== Proteins of a CO2-fed microbial electrosynthesis cathode biofilm community (reactor 4) (rows 1–336 of 3028) ==

Microbial electrosynthesis reactors feed CO2 and electrons from a cathode to a biofilm of microbes that turn them into carboxylic acids. Here the biofilm on the carbon membrane electrode of one such reactor, which produced acetate, butyrate and caproate, was analysed as a whole community. Acetyl-CoA made by the Wood–Ljungdahl pathway can be lengthened into butyrate and caproate by reverse β-oxidation. Proteins were identified against gene predictions from the reactor's metagenome and annotated by homology.

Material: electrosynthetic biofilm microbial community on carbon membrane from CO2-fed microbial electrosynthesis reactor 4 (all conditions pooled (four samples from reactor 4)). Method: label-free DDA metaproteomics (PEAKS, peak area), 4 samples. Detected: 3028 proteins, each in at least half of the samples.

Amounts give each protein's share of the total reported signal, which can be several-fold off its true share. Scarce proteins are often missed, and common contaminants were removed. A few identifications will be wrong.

• DKPMEIEH_38483 – hypothetical protein [15%]
• DKPMEIEH_38166 – Formate--tetrahydrofolate ligase [3.6%]
• DKPMEIEH_86316 – Propanediol utilization protein PduB [3.4%]
• DKPMEIEH_86317 – Propanediol dehydratase large subunit [2.4%]
• DKPMEIEH_37520 – Acetyl-CoA acetyltransferase [2.4%]
• DKPMEIEH_86102 – Formate--tetrahydrofolate ligase [2%]
• DKPMEIEH_68063 – hypothetical protein [1.9%]
• DKPMEIEH_97080 – hypothetical protein [1.9%]
• DKPMEIEH_24901 – hypothetical protein [1.8%]
• DKPMEIEH_38114 – hypothetical protein [1.5%]
• DKPMEIEH_96885 – Oligopeptide-binding protein AppA [1.4%]
• DKPMEIEH_38971 – Pyruvate:ferredoxin oxidoreductase [1.3%]
• DKPMEIEH_38174 – Corrinoid/iron-sulfur protein large subunit [1.3%]
• DKPMEIEH_38202 – Caffeyl-CoA reductase-Etf complex subunit CarE [1.3%]
• DKPMEIEH_86319 – Propanediol dehydratase small subunit [1.1%]
• DKPMEIEH_24919 – hypothetical protein [1.1%]
• DKPMEIEH_38175 – 5-methyltetrahydrofolate:corrinoid/iron-sulfur protein co-methyltransferase [1.1%]
• DKPMEIEH_38164 – Carbon monoxide dehydrogenase 1 [1%]
• DKPMEIEH_98005 – Glycerol kinase [1%]
• DKPMEIEH_38176 – Carbon monoxide dehydrogenase/acetyl-CoA synthase subunit alpha [0.96%]
• DKPMEIEH_140841 – Formate--tetrahydrofolate ligase [0.94%]
• DKPMEIEH_36136 – Ketol-acid reductoisomerase (NAD(+)) [0.88%]
• DKPMEIEH_35918 – Aspartate/prephenate aminotransferase [0.78%]
• DKPMEIEH_38200 – Acyl-CoA dehydrogenase short-chain specific [0.77%]
• DKPMEIEH_98956 – hypothetical protein [0.76%]
• DKPMEIEH_145040 – Outer membrane porin protein [0.73%]
• DKPMEIEH_86315 – Propanediol utilization protein PduA [0.69%]
• DKPMEIEH_86878 – Corrinoid/iron-sulfur protein large subunit [0.66%]
• DKPMEIEH_38173 – Corrinoid/iron-sulfur protein small subunit [0.65%]
• DKPMEIEH_86942 – Leucine- isoleucine- valine- threonine- and alanine-binding protein [0.64%]
• DKPMEIEH_98769 – V-type sodium ATPase catalytic subunit A [0.61%]
• DKPMEIEH_38203 – 3-hydroxybutyryl-CoA dehydrogenase [0.61%]
• DKPMEIEH_98770 – V-type sodium ATPase subunit B [0.56%]
• DKPMEIEH_38199 – Short-chain-enoyl-CoA hydratase [0.55%]
• DKPMEIEH_86328 – Succinate-semialdehyde dehydrogenase (acetylating) [0.54%]
• DKPMEIEH_86877 – Corrinoid/iron-sulfur protein small subunit [0.53%]
• DKPMEIEH_38201 – Caffeyl-CoA reductase-Etf complex subunit CarD [0.52%]
• DKPMEIEH_134378 – Aldehyde-alcohol dehydrogenase [0.49%]
• DKPMEIEH_36163 – Aldehyde oxidoreductase [0.47%]
• DKPMEIEH_94717 – Oligopeptide-binding protein OppA [0.46%]
• DKPMEIEH_134377 – Aldehyde-alcohol dehydrogenase [0.45%]
• DKPMEIEH_87460 – Pyruvate:ferredoxin oxidoreductase [0.43%]
• DKPMEIEH_18003 – Putative sugar phosphate isomerase YwlF [0.4%]
• DKPMEIEH_86109 – Glycine cleavage system H protein [0.39%]
• DKPMEIEH_99286 – Pyruvate phosphate dikinase [0.39%]
• DKPMEIEH_38171 – Dihydrolipoyl dehydrogenase [0.39%]
• DKPMEIEH_97658 – Methionine-binding lipoprotein MetQ [0.38%]
• DKPMEIEH_87025 – hypothetical protein [0.37%]
• DKPMEIEH_86318 – Propanediol dehydratase medium subunit [0.37%]
• DKPMEIEH_24955 – hypothetical protein [0.37%]
• DKPMEIEH_97169 – Acyl-CoA dehydrogenase short-chain specific [0.37%]
• DKPMEIEH_97724 – NAD-specific glutamate dehydrogenase [0.36%]
• DKPMEIEH_86241 – Elongation factor Tu [0.36%]
• DKPMEIEH_159619 – hypothetical protein [0.36%]
• DKPMEIEH_98007 – PTS-dependent dihydroxyacetone kinase dihydroxyacetone-binding subunit DhaK [0.36%]
• DKPMEIEH_98666 – Glycerol uptake facilitator protein [0.35%]
• DKPMEIEH_38734 – Glycerol dehydratase large subunit [0.34%]
• DKPMEIEH_39193 – Na(+)-translocating ferredoxin:NAD(+) oxidoreductase complex subunit G [0.32%]
• DKPMEIEH_38170 – Bifunctional homocysteine S-methyltransferase/5 10-methylenetetrahydrofolate reductase [0.29%]
• DKPMEIEH_97887 – Heme-binding protein A [0.29%]
• DKPMEIEH_79629 – hypothetical protein [0.29%]
• DKPMEIEH_97354 – Protein LemA [0.29%]
• DKPMEIEH_39191 – Proton-translocating ferredoxin:NAD(+) oxidoreductase complex subunit C [0.28%]
• DKPMEIEH_37043 – Branched-chain-amino-acid aminotransferase [0.26%]
• DKPMEIEH_86879 – 5-methyltetrahydrofolate:corrinoid/iron-sulfur protein co-methyltransferase [0.26%]
• DKPMEIEH_97166 – Acetyl-CoA acetyltransferase [0.25%]
• DKPMEIEH_93218 – hypothetical protein [0.25%]
• DKPMEIEH_97544 – NADP-reducing hydrogenase subunit HndD [0.25%]
• DKPMEIEH_71507 – Outer membrane porin protein [0.25%]
• DKPMEIEH_16899 – Corrinoid/iron-sulfur protein large subunit [0.24%]
• DKPMEIEH_113012 – Oligopeptide-binding protein OppA [0.23%]
• DKPMEIEH_98185 – Butyryl-CoA:acetate CoA-transferase [0.23%]
• DKPMEIEH_97543 – NADP-reducing hydrogenase subunit HndC [0.23%]
• DKPMEIEH_86104 – Bifunctional protein FolD protein [0.23%]
• DKPMEIEH_16898 – 5-methyltetrahydrofolate:corrinoid/iron-sulfur protein co-methyltransferase [0.22%]
• DKPMEIEH_06403 – Outer membrane protein 40 [0.22%]
• DKPMEIEH_97168 – 3-hydroxybutyryl-CoA dehydrogenase [0.22%]
• DKPMEIEH_38899 – putative amino acid permease YhdG [0.21%]
• DKPMEIEH_86915 – hypothetical protein [0.21%]
• DKPMEIEH_36131 – Aldehyde-alcohol dehydrogenase [0.21%]
• DKPMEIEH_95995 – hypothetical protein [0.21%]
• DKPMEIEH_37710 – hypothetical protein [0.21%]
• DKPMEIEH_35912 – NAD-specific glutamate dehydrogenase [0.2%]
• DKPMEIEH_98765 – V-type sodium ATPase subunit K [0.19%]
• DKPMEIEH_38368 – A-type flagellin [0.19%]
• DKPMEIEH_86106 – Bifunctional homocysteine S-methyltransferase/5 10-methylenetetrahydrofolate reductase [0.19%]
• DKPMEIEH_38047 – Cysteine synthase [0.18%]
• DKPMEIEH_97542 – NADP-reducing hydrogenase subunit HndB [0.17%]
• DKPMEIEH_171269 – Ketol-acid reductoisomerase (NADP(+)) [0.17%]
• DKPMEIEH_97876 – Tungstate-binding protein TupA [0.17%]
• DKPMEIEH_37930 – Elongation factor Tu [0.17%]
• DKPMEIEH_97171 – Caffeyl-CoA reductase-Etf complex subunit CarE [0.17%]
• DKPMEIEH_38137 – Desulfoferrodoxin [0.17%]
• DKPMEIEH_38168 – Bifunctional protein FolD protein [0.16%]
• DKPMEIEH_98744 – L-cystine-binding protein FliY [0.16%]
• DKPMEIEH_86107 – Dihydrolipoyl dehydrogenase [0.16%]
• DKPMEIEH_53130 – hypothetical protein [0.16%]
• DKPMEIEH_38735 – Propanediol dehydratase medium subunit [0.16%]
• DKPMEIEH_16900 – Corrinoid/iron-sulfur protein small subunit [0.15%]
• DKPMEIEH_97170 – Caffeyl-CoA reductase-Etf complex subunit CarD [0.15%]
• DKPMEIEH_87003 – Glycerol dehydrogenase [0.15%]
• DKPMEIEH_39192 – Proton-translocating ferredoxin:NAD(+) oxidoreductase complex subunit D [0.15%]
• DKPMEIEH_16897 – Carbon monoxide dehydrogenase/acetyl-CoA synthase subunit alpha [0.14%]
• DKPMEIEH_87004 – Fructose-bisphosphate aldolase class 1 [0.14%]
• DKPMEIEH_39049 – Maritimacin [0.14%]
• DKPMEIEH_38212 – 60 kDa chaperonin [0.14%]
• DKPMEIEH_13736 – hypothetical protein [0.14%]
• DKPMEIEH_38395 – (R)-phenyllactyl-CoA dehydratase beta subunit [0.14%]
• DKPMEIEH_38177 – Glycine cleavage system H protein [0.14%]
• DKPMEIEH_86516 – putative protein [0.13%]
• DKPMEIEH_113013 – Oligopeptide-binding protein OppA [0.13%]
• DKPMEIEH_24985 – Acetyl-CoA acetyltransferase [0.13%]
• DKPMEIEH_35920 – 2-aminoadipate transaminase [0.13%]
• DKPMEIEH_38204 – Dihydroorotate dehydrogenase B (NAD(+)) electron transfer subunit [0.13%]
• DKPMEIEH_79443 – Outer membrane porin protein [0.12%]
• DKPMEIEH_97327 – Putative K(+)-stimulated pyrophosphate-energized sodium pump [0.12%]
• DKPMEIEH_96880 – Fe(3+)-citrate-binding protein YfmC [0.12%]
• DKPMEIEH_39267 – Phosphate-binding protein PstS 1 [0.12%]
• DKPMEIEH_38733 – hypothetical protein [0.12%]
• DKPMEIEH_36135 – Dihydroxy-acid dehydratase [0.12%]
• DKPMEIEH_38169 – hypothetical protein [0.12%]
• DKPMEIEH_37693 – Putative septation protein SpoVG [0.12%]
• DKPMEIEH_86859 – Periplasmic dipeptide transport protein [0.12%]
• DKPMEIEH_98767 – V-type ATP synthase subunit C [0.11%]
• DKPMEIEH_36579 – hypothetical protein [0.11%]
• DKPMEIEH_86105 – hypothetical protein [0.11%]
• DKPMEIEH_86089 – Histidine biosynthesis bifunctional protein HisB [0.11%]
• DKPMEIEH_138374 – Phosphate-binding protein PstS 3 [0.11%]
• DKPMEIEH_37907 – Elongation factor G [0.11%]
• DKPMEIEH_00283 – Carbon monoxide dehydrogenase 1 [0.11%]
• DKPMEIEH_49815 – NAD-specific glutamate dehydrogenase [0.11%]
• DKPMEIEH_86911 – hypothetical protein [0.11%]
• DKPMEIEH_97718 – 60 kDa chaperonin [0.11%]
• DKPMEIEH_97167 – Short-chain-enoyl-CoA hydratase [0.11%]
• DKPMEIEH_74138 – hypothetical protein [0.11%]
• DKPMEIEH_98182 – hypothetical protein [0.11%]
• DKPMEIEH_37911 – D-aminoacylase [0.1%]
• DKPMEIEH_171050 – hypothetical protein [0.1%]
• DKPMEIEH_36382 – Tryptophan synthase beta chain [0.099%]
• DKPMEIEH_171170 – Isocitrate lyase [0.098%]
• DKPMEIEH_97902 – hypothetical protein [0.096%]
• DKPMEIEH_98003 – L-2-hydroxyglutarate dehydrogenase [0.095%]
• DKPMEIEH_162448 – Oligopeptide-binding protein AppA [0.095%]
• DKPMEIEH_98002 – Ferredoxin--NADP reductase [0.094%]
• DKPMEIEH_38724 – NADP-reducing hydrogenase subunit HndC [0.093%]
• DKPMEIEH_38676 – Argininosuccinate synthase [0.092%]
• DKPMEIEH_98344 – Maritimacin [0.091%]
• DKPMEIEH_36528 – Thiosulfate sulfurtransferase YnjE [0.09%]
• DKPMEIEH_86716 – Acyl-CoA dehydrogenase short-chain specific [0.09%]
• DKPMEIEH_24405 – Outer membrane protein W [0.089%]
• DKPMEIEH_38016 – 4-hydroxybutyryl-CoA dehydratase/vinylacetyl-CoA-Delta-isomerase [0.088%]
• DKPMEIEH_33485 – hypothetical protein [0.085%]
• DKPMEIEH_35908 – hypothetical protein [0.084%]
• DKPMEIEH_38670 – O-acetyl-L-homoserine sulfhydrylase [0.083%]
• DKPMEIEH_98764 – hypothetical protein [0.083%]
• DKPMEIEH_90426 – hypothetical protein [0.082%]
• DKPMEIEH_38384 – hypothetical protein [0.082%]
• DKPMEIEH_37425 – Butyryl-CoA:acetate CoA-transferase [0.081%]
• DKPMEIEH_37514 – ATP synthase subunit alpha [0.081%]
• DKPMEIEH_97475 – Elongation factor G [0.081%]
• DKPMEIEH_80298 – Aspartate aminotransferase [0.08%]
• DKPMEIEH_36562 – Glycerol dehydrogenase [0.079%]
• DKPMEIEH_86882 – Carbon monoxide dehydrogenase/acetyl-CoA synthase subunit alpha [0.079%]
• DKPMEIEH_97322 – Glyceraldehyde-3-phosphate dehydrogenase [0.078%]
• DKPMEIEH_168482 – Propanediol utilization protein PduA [0.078%]
• DKPMEIEH_16904 – Bifunctional homocysteine S-methyltransferase/5 10-methylenetetrahydrofolate reductase [0.077%]
• DKPMEIEH_37012 – 4-hydroxy-tetrahydrodipicolinate synthase [0.077%]
• DKPMEIEH_98266 – Ketol-acid reductoisomerase (NAD(+)) [0.077%]
• DKPMEIEH_38211 – 10 kDa chaperonin [0.076%]
• DKPMEIEH_150869 – TonB-dependent receptor P26 [0.075%]
• DKPMEIEH_97358 – Rubrerythrin-1 [0.075%]
• DKPMEIEH_87026 – hypothetical protein [0.074%]
• DKPMEIEH_115428 – TonB-dependent receptor P26 [0.074%]
• DKPMEIEH_87113 – Phosphate propanoyltransferase [0.074%]
• DKPMEIEH_86320 – Diol dehydratase-reactivating factor alpha subunit [0.073%]
• DKPMEIEH_134381 – Propanediol utilization protein PduA [0.072%]
• DKPMEIEH_38130 – Proline--tRNA ligase [0.072%]
• DKPMEIEH_163731 – Vitamin B12 transporter BtuB [0.072%]
• DKPMEIEH_98645 – hypothetical protein [0.07%]
• DKPMEIEH_37107 – ATP-dependent Clp protease proteolytic subunit [0.069%]
• DKPMEIEH_94249 – hypothetical protein [0.069%]
• DKPMEIEH_92808 – D-proline reductase subunit gamma [0.069%]
• DKPMEIEH_133897 – Succinate-semialdehyde dehydrogenase [0.069%]
• DKPMEIEH_38970 – Flavodoxin [0.069%]
• DKPMEIEH_37841 – hypothetical protein [0.067%]
• DKPMEIEH_38189 – Pyruvate carboxylase [0.066%]
• DKPMEIEH_38167 – Methenyltetrahydrofolate cyclohydrolase [0.066%]
• DKPMEIEH_37464 – Fructose-bisphosphate aldolase [0.066%]
• DKPMEIEH_115427 – hypothetical protein [0.065%]
• DKPMEIEH_68432 – hypothetical protein [0.065%]
• DKPMEIEH_38837 – Purine nucleoside phosphoramidase [0.065%]
• DKPMEIEH_86286 – D-alanine--D-alanine ligase [0.065%]
• DKPMEIEH_36400 – Long-chain-alcohol dehydrogenase 2 [0.064%]
• DKPMEIEH_39196 – Na(+)-translocating ferredoxin:NAD(+) oxidoreductase complex subunit B [0.064%]
• DKPMEIEH_98461 – Cell division protein FtsZ [0.063%]
• DKPMEIEH_68064 – hypothetical protein [0.062%]
• DKPMEIEH_36877 – L-cystine-binding protein FliY [0.062%]
• DKPMEIEH_95239 – hypothetical protein [0.06%]
• DKPMEIEH_98362 – hypothetical protein [0.06%]
• DKPMEIEH_97323 – Bifunctional PGK/TIM [0.059%]
• DKPMEIEH_148052 – 10 kDa chaperonin [0.059%]
• DKPMEIEH_37013 – Aspartate-semialdehyde dehydrogenase [0.059%]
• DKPMEIEH_97031 – PTS-dependent dihydroxyacetone kinase 2 dihydroxyacetone-binding subunit DhaK [0.059%]
• DKPMEIEH_145041 – Outer membrane porin protein [0.059%]
• DKPMEIEH_97028 – D-erythrulose-4-phosphate isomerase [0.058%]
• DKPMEIEH_38192 – Peptide transporter CstA [0.058%]
• DKPMEIEH_86091 – Histidinol dehydrogenase [0.056%]
• DKPMEIEH_35915 – 4-hydroxy-3-methylbut-2-enyl diphosphate reductase [0.056%]
• DKPMEIEH_37512 – ATP synthase subunit beta [0.055%]
• DKPMEIEH_86283 – Phosphoglucomutase [0.055%]
• DKPMEIEH_133399 – Putative aldehyde dehydrogenase AldA [0.055%]
• DKPMEIEH_108264 – hypothetical protein [0.054%]
• DKPMEIEH_35985 – putative M18 family aminopeptidase 1 [0.054%]
• DKPMEIEH_170197 – Inorganic pyrophosphatase [0.054%]
• DKPMEIEH_164088 – Ketol-acid reductoisomerase (NAD(+)) [0.054%]
• DKPMEIEH_86629 – Glycogen biosynthesis protein GlgD [0.054%]
• DKPMEIEH_37908 – N-acetylcysteine deacetylase [0.053%]
• DKPMEIEH_36997 – Threonine--tRNA ligase 2 [0.053%]
• DKPMEIEH_98059 – Xylulose kinase [0.053%]
• DKPMEIEH_35979 – Rubrerythrin-1 [0.053%]
• DKPMEIEH_08143 – Multiple sugar-binding periplasmic receptor ChvE [0.052%]
• DKPMEIEH_150870 – hypothetical protein [0.051%]
• DKPMEIEH_38095 – Glyceraldehyde-3-phosphate dehydrogenase 1 [0.051%]
• DKPMEIEH_171773 – Sorbitol dehydrogenase [0.05%]
• DKPMEIEH_97665 – Glutamate decarboxylase [0.05%]
• DKPMEIEH_37997 – hypothetical protein [0.05%]
• DKPMEIEH_98873 – 6 7-dimethyl-8-ribityllumazine synthase [0.05%]
• DKPMEIEH_86899 – 50S ribosomal protein L7/L12 [0.049%]
• DKPMEIEH_12959 – hypothetical protein [0.049%]
• DKPMEIEH_60494 – hypothetical protein [0.049%]
• DKPMEIEH_98763 – hypothetical protein [0.048%]
• DKPMEIEH_92806 – D-proline reductase proprotein PrdA [0.048%]
• DKPMEIEH_39303 – Phosphate acetyltransferase [0.048%]
• DKPMEIEH_170407 – ATP synthase subunit beta [0.047%]
• DKPMEIEH_145293 – Copper-containing nitrite reductase [0.046%]
• DKPMEIEH_36890 – Cold shock protein CspA [0.046%]
• DKPMEIEH_35889 – Glutamate mutase sigma subunit [0.045%]
• DKPMEIEH_38911 – Formylaminopyrimidine-binding protein [0.045%]
• DKPMEIEH_39205 – Serine hydroxymethyltransferase [0.045%]
• DKPMEIEH_141372 – Periplasmic oligopeptide-binding protein [0.044%]
• DKPMEIEH_66771 – hypothetical protein [0.044%]
• DKPMEIEH_167202 – Isocitrate lyase [0.044%]
• DKPMEIEH_16906 – Bifunctional protein FolD protein [0.044%]
• DKPMEIEH_37996 – 2-oxoglutarate oxidoreductase subunit KorB [0.044%]
• DKPMEIEH_98766 – V-type proton ATPase subunit E [0.043%]
• DKPMEIEH_97683 – hypothetical protein [0.043%]
• DKPMEIEH_96944 – Aldehyde-alcohol dehydrogenase [0.043%]
• DKPMEIEH_13063 – Chaperone protein DnaK [0.043%]
• DKPMEIEH_38099 – Enolase [0.043%]
• DKPMEIEH_38626 – Monoacylglycerol lipase [0.042%]
• DKPMEIEH_39105 – manganese-dependent inorganic pyrophosphatase [0.042%]
• DKPMEIEH_98168 – Glycerol kinase [0.042%]
• DKPMEIEH_37691 – Ribose-phosphate pyrophosphokinase [0.042%]
• DKPMEIEH_94640 – Membrane lipoprotein TmpC [0.041%]
• DKPMEIEH_135219 – Formate--tetrahydrofolate ligase [0.041%]
• DKPMEIEH_66550 – Outer membrane protein 40 [0.041%]
• DKPMEIEH_97924 – Nitric oxide reductase [0.041%]
• DKPMEIEH_94568 – hypothetical protein [0.041%]
• DKPMEIEH_37171 – Nitric oxide reductase [0.04%]
• DKPMEIEH_00285 – NADP-reducing hydrogenase subunit HndD [0.04%]
• DKPMEIEH_87192 – Cell division protein SepF [0.04%]
• DKPMEIEH_00286 – Ion-translocating oxidoreductase complex subunit C [0.04%]
• DKPMEIEH_39199 – hypothetical protein [0.04%]
• DKPMEIEH_87986 – hypothetical protein [0.039%]
• DKPMEIEH_118687 – hypothetical protein [0.039%]
• DKPMEIEH_97398 – S-methyl-5'-thioadenosine phosphorylase [0.039%]
• DKPMEIEH_48123 – Outer membrane protein W [0.039%]
• DKPMEIEH_85998 – PTS system glucitol/sorbitol-specific EIIB component [0.039%]
• DKPMEIEH_86736 – Cysteine desulfurase IscS [0.039%]
• DKPMEIEH_37938 – DNA-directed RNA polymerase subunit beta' [0.038%]
• DKPMEIEH_97540 – NADP-reducing hydrogenase subunit HndA [0.037%]
• DKPMEIEH_38723 – NADP-reducing hydrogenase subunit HndA [0.037%]
• DKPMEIEH_24966 – NAD-specific glutamate dehydrogenase [0.037%]
• DKPMEIEH_86430 – 50S ribosomal protein L2 [0.037%]
• DKPMEIEH_37909 – putative succinyl-diaminopimelate desuccinylase [0.037%]
• DKPMEIEH_86630 – Glucose-1-phosphate adenylyltransferase [0.036%]
• DKPMEIEH_95744 – Cytochrome bd-I ubiquinol oxidase subunit 1 [0.036%]
• DKPMEIEH_38727 – Iron hydrogenase 1 [0.036%]
• DKPMEIEH_86714 – Short-chain-enoyl-CoA hydratase [0.036%]
• DKPMEIEH_86239 – Elongation factor G [0.035%]
• DKPMEIEH_13108 – Manganese ABC transporter substrate-binding lipoprotein [0.035%]
• DKPMEIEH_87341 – hypothetical protein [0.035%]
• DKPMEIEH_37844 – Serine--tRNA ligase [0.035%]
• DKPMEIEH_36082 – Vitamin B12 import ATP-binding protein BtuD [0.035%]
• DKPMEIEH_97463 – hypothetical protein [0.035%]
• DKPMEIEH_86861 – Transaldolase [0.035%]
• DKPMEIEH_98019 – Pyruvate kinase [0.035%]
• DKPMEIEH_85791 – Pyridoxal 5'-phosphate synthase subunit PdxS [0.034%]
• DKPMEIEH_86087 – 1-(5-phosphoribosyl)-5-[(5-phosphoribosylamino)methylideneamino] imidazole-4-carboxamide isomerase [0.034%]
• DKPMEIEH_114675 – hypothetical protein [0.034%]
• DKPMEIEH_93955 – hypothetical protein [0.033%]
• DKPMEIEH_136577 – Outer membrane protein W [0.033%]
• DKPMEIEH_93782 – Fumarate reductase iron-sulfur subunit [0.033%]
• DKPMEIEH_38386 – hypothetical protein [0.033%]
• DKPMEIEH_38673 – L-cystine-binding protein FliY [0.033%]
• DKPMEIEH_36083 – hypothetical protein [0.033%]
• DKPMEIEH_97754 – hypothetical protein [0.033%]
• DKPMEIEH_98353 – Na(+)-translocating ferredoxin:NAD(+) oxidoreductase complex subunit G [0.033%]
• DKPMEIEH_98824 – 2-methylcitrate synthase 1 [0.033%]
• DKPMEIEH_86101 – 5-methyltetrahydrofolate:corrinoid/iron-sulfur protein co-methyltransferase [0.032%]
• DKPMEIEH_36381 – Tryptophan synthase alpha chain [0.032%]
• DKPMEIEH_38178 – Na(+)-translocating NADH-quinone reductase subunit F [0.031%]
• DKPMEIEH_38143 – hypothetical protein [0.031%]
• DKPMEIEH_86931 – Chaperone protein DnaK [0.031%]
• DKPMEIEH_94444 – Riboflavin-binding protein RibY [0.031%]
• DKPMEIEH_119020 – ABC transporter glutamine-binding protein GlnH [0.031%]
• DKPMEIEH_37578 – mupirocin-resistant isoleucine--tRNA ligase MupB [0.03%]
• DKPMEIEH_99293 – putative amino-acid ABC transporter-binding protein [0.03%]
• DKPMEIEH_84420 – 60 kDa chaperonin [0.03%]
• DKPMEIEH_87096 – putative isomerase YddE [0.03%]
• DKPMEIEH_86455 – 30S ribosomal protein S4 [0.029%]
• DKPMEIEH_93781 – Fumarate reductase flavoprotein subunit [0.029%]
• DKPMEIEH_38416 – hypothetical protein [0.029%]
• DKPMEIEH_37400 – Alanine racemase 1 [0.029%]
• DKPMEIEH_94407 – 2-oxoglutarate oxidoreductase subunit KorA [0.029%]
• DKPMEIEH_101099 – Fumarate reductase flavoprotein subunit [0.029%]
• DKPMEIEH_117779 – NAD-specific glutamate dehydrogenase [0.029%]
• DKPMEIEH_108742 – hypothetical protein [0.029%]
• DKPMEIEH_87210 – Serine/threonine-protein kinase PrkC [0.028%]
• DKPMEIEH_86103 – Methenyltetrahydrofolate cyclohydrolase [0.028%]
• DKPMEIEH_141895 – Hydroxylamine reductase [0.028%]
• DKPMEIEH_150601 – hypothetical protein [0.028%]
• DKPMEIEH_97717 – 10 kDa chaperonin [0.028%]
• DKPMEIEH_95306 – Citrate synthase 1 [0.028%]
• DKPMEIEH_38021 – NADH oxidase [0.028%]
• DKPMEIEH_86085 – Histidine biosynthesis bifunctional protein HisIE [0.028%]
• DKPMEIEH_37172 – Crotonobetainyl-CoA reductase [0.028%]
• DKPMEIEH_36873 – putative transport protein YifK [0.028%]
• DKPMEIEH_86444 – 30S ribosomal protein S5 [0.028%]
• DKPMEIEH_171622 – 2-methylcitrate dehydratase 2 [0.028%]
• DKPMEIEH_38191 – hypothetical protein [0.027%]
• DKPMEIEH_170568 – Multifunctional 2-oxoglutarate metabolism enzyme [0.027%]
• DKPMEIEH_81339 – Tol-Pal system protein TolQ [0.027%]
• DKPMEIEH_171254 – Citrate synthase 1 [0.026%]
• DKPMEIEH_36166 – Molybdate-binding protein ModA [0.026%]
• DKPMEIEH_37498 – S-adenosylmethionine synthase [0.026%]

A neighbouring set of genes encoding CO dehydrogenase, acetyl-CoA synthase, the corrinoid iron-sulfur protein and its methyltransferase ranks high, alongside formate–tetrahydrofolate ligase. A second cluster covers reverse β-oxidation: 3-hydroxybutyryl-CoA dehydrogenase, short-chain enoyl-CoA hydratase, short-chain acyl-CoA dehydrogenase and the CarD/CarE electron-transfer flavoprotein, while an abundant acetyl-CoA acetyltransferase is encoded elsewhere. Propanediol dehydratase subunits with the shell proteins PduA and PduB indicate a bacterial microcompartment for diol metabolism, and the top-ranked entry is an unannotated hypothetical protein.